Title: Whole proteome of calnexin knockout human HEK293T cells with calnexin restored

Calnexin is a major chaperone of the endoplasmic reticulum membrane that helps glycoproteins and membrane proteins fold. Calnexin knockout HEK293T cells were transiently transfected either with wild-type calnexin or with an empty vector. Whole-cell proteomes were compared two days after transfection.

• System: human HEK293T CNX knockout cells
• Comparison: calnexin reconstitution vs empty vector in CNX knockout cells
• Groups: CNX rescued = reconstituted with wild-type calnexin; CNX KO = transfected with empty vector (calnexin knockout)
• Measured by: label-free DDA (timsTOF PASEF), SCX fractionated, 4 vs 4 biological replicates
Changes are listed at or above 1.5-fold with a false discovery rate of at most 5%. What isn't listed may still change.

Of 6828 proteins tested, 1 was higher and none lower in “CNX rescued” than in “CNX KO”.

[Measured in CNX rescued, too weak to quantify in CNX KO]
symbol	protein	replicates_detected
CANX	Calnexin	4/4

Restoring calnexin changes almost nothing in the steady-state proteome beyond calnexin itself. This fits calnexin mainly affecting the folding quality of its clients rather than their overall amounts over this short time frame.